# CELE_Y110A7A.9, WD repeat-containing protein 11, Caenorhabditis elegans

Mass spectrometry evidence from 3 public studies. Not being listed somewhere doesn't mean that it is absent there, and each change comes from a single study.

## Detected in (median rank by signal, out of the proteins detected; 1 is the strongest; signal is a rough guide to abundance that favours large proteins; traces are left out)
- young adult — rank 2500 of 5200 (2 studies, 2100 to 2900)
- whole animal — rank 2800 of 6000 (1 study)

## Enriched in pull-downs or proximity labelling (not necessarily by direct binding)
- UFD-3 TurboID pull-down vs no TurboID control, in streptavidin pull-downs from Caenorhabditis elegans worms: quantified only in UFD-3 TurboID (n=3)